Serum amino acids in human sepsis-induced direct ARDS versus healthy controls

Serum from adults with ARDS caused by pneumonia-related sepsis (direct ARDS) was compared with serum from healthy health-screening adults of similar age and sex. Patient samples were drawn within 48 hours of intensive care admission. Amino acids and related metabolites were measured by targeted LC-MS/MS.

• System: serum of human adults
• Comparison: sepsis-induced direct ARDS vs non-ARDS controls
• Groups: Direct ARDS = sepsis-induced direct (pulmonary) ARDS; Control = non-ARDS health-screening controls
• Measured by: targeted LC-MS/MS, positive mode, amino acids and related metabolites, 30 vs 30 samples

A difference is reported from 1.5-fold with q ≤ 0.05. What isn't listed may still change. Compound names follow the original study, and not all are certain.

Of 29 compounds compared, 1 was higher and 8 lower in “Direct ARDS” than in “Control”.

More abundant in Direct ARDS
• Kynurenine	3.1×, q=4e-08

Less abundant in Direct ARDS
• Tryptophan	3.4×, q=9e-12
• Serotonin	3.3×, q=0.004
• Citrulline	2.4×, q=0.0003
• Glutamine	1.9×, q=0.003
• Threonine	1.8×, q=0.005
• Serine	1.7×, q=0.008
• Leucine	1.7×, q=0.01
• Isoleucine	1.6×, q=0.02

Kynurenine rises as tryptophan and serotonin fall, consistent with inflammatory tryptophan catabolism. Lower citrulline, glutamine, leucine and isoleucine are typical of critical illness, where citrulline is often read as a sign of reduced gut function. The controls are healthy people, so these differences cannot be credited to lung injury alone.